ubh-4 (Ubiquitin carboxyl-terminal hydrolase ubh-4), Caenorhabditis elegans

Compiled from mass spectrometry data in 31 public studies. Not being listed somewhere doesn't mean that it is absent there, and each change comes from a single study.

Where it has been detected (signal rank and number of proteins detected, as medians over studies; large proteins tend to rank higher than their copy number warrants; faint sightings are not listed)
- embryo [#420 of 1900 (1 study)]
- gonad [#490 of 2500 (1 study)]
- whole organism [#700 of 4100 (6 studies, 440 to 1700)]
- young adult [#860 of 4900 (3 studies, 640 to 980)]
- whole body [#900 of 5100 (7 studies, 430 to 1000)]
- whole animal [#860 of 4700 (4 studies, 820 to 1100)]
- L4 larva [#860 of 3800 (2 studies, 660 to 1100)]
- larva [#920 of 3300 (1 study)]
- dauer larva [#1000 of 3100 (1 study)]
- gravid adult [#1100 of 3400 (1 study)]
- adult worm [#890 of 2100 (1 study)]
- intestine [#930 of 2100 (1 study)]
- whole worm [#800 of 1400 (1 study)]

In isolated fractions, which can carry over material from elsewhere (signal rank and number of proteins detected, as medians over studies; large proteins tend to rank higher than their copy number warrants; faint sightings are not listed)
- whole-animal lysate, soluble fraction [#880 of 4000 (1 study)]
- whole animal, insoluble fraction [#1000 of 3900 (1 study)]
- L4 larva, mitochondria [#1300 of 5900 (1 study)]

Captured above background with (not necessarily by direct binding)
- anti-Lys48-linked polyubiquitin IP vs anti-FLAG control IP [immunoprecipitates from wild-type Caenorhabditis elegans at day 5 of adulthood]: quantified only in K48 polyUb IP (n=3)
- MSTR-1::TurboID pull-down vs wild-type N2 (no TurboID) [streptavidin pull-downs from L4-stage Caenorhabditis elegans worms grown on OP50 with biotin at 25 C]: quantified only in MSTR-1 TurboID (n=3)
- GCN-1 pull-down vs N2 control [GFP-Trap pull-downs from Caenorhabditis elegans]: 2.4x (n=3)
- TurboID::NPP-14 pull-down vs TurboID::PIE-1 3'UTR control [TurboID proximity-labelling pull-downs from adult Caenorhabditis elegans]: 2.2x (n=3)

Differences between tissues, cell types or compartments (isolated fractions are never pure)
- gonad vs intestine, single-worm tissue [Caenorhabditis elegans]: 2.8x higher (n=6)
- gonad vs intestine, tissue pooled from five worms [Caenorhabditis elegans]: 1.8x higher (n=4)
- gonad vs intestine [Caenorhabditis elegans]: 2.4x higher (n=3)